# Dmel\CG8199 – 2-oxoisovalerate dehydrogenase subunit alpha, Drosophila melanogaster

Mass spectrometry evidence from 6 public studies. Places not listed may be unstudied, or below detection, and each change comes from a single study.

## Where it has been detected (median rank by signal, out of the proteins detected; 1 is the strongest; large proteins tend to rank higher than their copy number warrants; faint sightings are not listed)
• head	#1900 of 5300 (3 studies, 1800 to 2400)

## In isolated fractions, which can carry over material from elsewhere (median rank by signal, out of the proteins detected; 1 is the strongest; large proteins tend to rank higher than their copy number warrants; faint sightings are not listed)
• L2-4 cells, chromatin	#980 of 3400 (1 study)
• L2-4 cells, membranes	#1100 of 3900 (1 study)
• L2-4 cells, final pellet	#990 of 3300 (1 study)

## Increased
• dissected guts of adult male Drosophila melanogaster; P. entomophila infection (6 h) vs uninfected: 1.9× (n=5)
• dissected guts of adult male Drosophila melanogaster; P. entomophila infection (16 h) vs uninfected: 2× (n=5)
• dissected guts of adult female Drosophila melanogaster; P. entomophila infection (16 h) vs uninfected: 1.8× (n=5)

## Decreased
• indirect flight muscles of adult Drosophila melanogaster; salm knockdown vs wild type: 1.8× (n=2)

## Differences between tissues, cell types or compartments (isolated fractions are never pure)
• Drosophila melanogaster; jump muscle vs flight muscle: 1.9× lower (n=2)